Epididymis luminal secretory protein 52 (EL52), Homo sapiens [K9JA46]

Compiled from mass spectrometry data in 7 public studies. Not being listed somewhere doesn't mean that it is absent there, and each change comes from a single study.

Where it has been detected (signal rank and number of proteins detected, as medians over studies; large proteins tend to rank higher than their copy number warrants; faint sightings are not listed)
- coronary artery smooth muscle cells | #100 of 3600 (2 studies, 85 to 120)
- gingival fibroblasts (Homo sapiens with Human alphaherpesvirus 1) | #140 of 5200 (1 study)
- mitral valve | #130 of 780 (1 study)

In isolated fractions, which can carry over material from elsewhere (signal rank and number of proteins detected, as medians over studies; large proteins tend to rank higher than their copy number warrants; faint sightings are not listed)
- monocyte-derived macrophages, cell surface | #100 of 890 (1 study)
- RPE-1 cells, cell-derived extracellular matrix | #250 of 1200 (1 study)

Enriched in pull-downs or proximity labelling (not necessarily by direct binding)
- GFP-Trap pull-downs from human RPE1 WDR34 knockout cells stably expressing GFP-tagged proteins | GFP-WDR34 wild type pull-down vs GFP alone | 4.3-fold (n=2)